RPL15 (Large ribosomal subunit protein eL15), Canis lupus

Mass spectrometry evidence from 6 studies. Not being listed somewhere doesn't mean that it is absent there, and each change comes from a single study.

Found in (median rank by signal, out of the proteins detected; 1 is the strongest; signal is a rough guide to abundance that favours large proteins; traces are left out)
* endothelial colony-forming cells	#260 of 7200 (1 study)
* MDCK cells	#120 of 690 (2 studies, 77 to 170)
* mammary tumor	#400 of 2000 (1 study)
* SI-6 cells (Canis lupus familiaris with Influenza A virus)	#700 of 1300 (1 study)
* MDCK cells (Canis lupus familiaris with Influenza A virus)	#710 of 1300 (1 study)

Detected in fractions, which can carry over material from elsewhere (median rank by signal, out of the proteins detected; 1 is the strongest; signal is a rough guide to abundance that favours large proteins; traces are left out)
* dog uterine stromal cells, extracellular vesicles	#16 of 2200 (1 study)